# Arabidopsis thaliana At5g15680 ARM repeat superfamily protein

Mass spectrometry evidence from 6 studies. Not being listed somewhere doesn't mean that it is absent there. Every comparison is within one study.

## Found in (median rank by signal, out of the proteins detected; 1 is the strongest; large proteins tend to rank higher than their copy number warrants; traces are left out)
  seed  #1200 of 7800 (1 study)
  root  #1900 of 7600 (3 studies, 900 to 1900)
  shoot  #2100 of 6100 (2 studies)

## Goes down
  seeds of Arabidopsis thaliana accession Cvi-0 vs seeds of Arabidopsis thaliana accession Col-0; Cvi-0 vs Col-0, imbibed seeds, polysomal fraction: 2.6-fold (n=3)

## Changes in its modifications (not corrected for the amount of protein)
  S1462 phosphorylation (AT5G15680): Arabidopsis thaliana suspension cell cultures; phosphate vs phosphate-starved: 2.9-fold lower (n=4)